## Mus musculus Prss22 (Brain-specific serine protease 4)

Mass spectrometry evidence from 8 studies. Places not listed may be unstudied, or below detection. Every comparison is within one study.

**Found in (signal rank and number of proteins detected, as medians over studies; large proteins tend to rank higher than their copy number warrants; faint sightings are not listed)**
  tear fluid | no. 690 of 1100 (1 study)
  pancreatic cancer organoids | no. 2900 of 5100 (1 study)
  small cell lung cancer cells | no. 3500 of 5700 (1 study)

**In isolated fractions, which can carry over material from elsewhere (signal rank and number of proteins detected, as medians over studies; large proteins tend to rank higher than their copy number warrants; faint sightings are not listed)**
  prostate organoids, culture medium | no. 41 of 310 (1 study)
  8661 pancreatic cancer cells, culture medium | no. 370 of 2600 (1 study)
  pancreatic cancer cells, culture medium | no. 700 of 2800 (1 study)

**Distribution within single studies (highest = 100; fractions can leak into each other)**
  fractions of 4T1 cells: 2800 g pellet 100, motile vesicles 83, small extracellular vesicles 26, large extracellular vesicles 23, down to blebbisomes 11

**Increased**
  imiquimod with vehicle gel vs vehicle gel only [back skin of adult mice]: 3.4x (n=6)

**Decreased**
  BB94 vs DMSO [conditioned medium of cultured pancreatic cancer cells derived from KPCP mouse tumors]: 3.7x (n=3)
  zileuton vs vehicle gel, both with imiquimod [back skin of adult mice]: 1.9x (n=6)
  cligosiban vs vehicle gel, both with imiquimod [back skin of adult mice]: 3.6x (n=6)
  anti-IL-17RA antibody vs vehicle gel, both with imiquimod [back skin of adult mice]: 2.7x (n=6)

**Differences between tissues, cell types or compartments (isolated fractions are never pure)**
  MoVes vs small EVs [extracellular vesicles from mouse 4T1 breast cancer cells]: 3.7x higher (n=3)
  MoVes vs large EVs [extracellular vesicles from mouse 4T1 breast cancer cells]: 3.1x higher (n=3)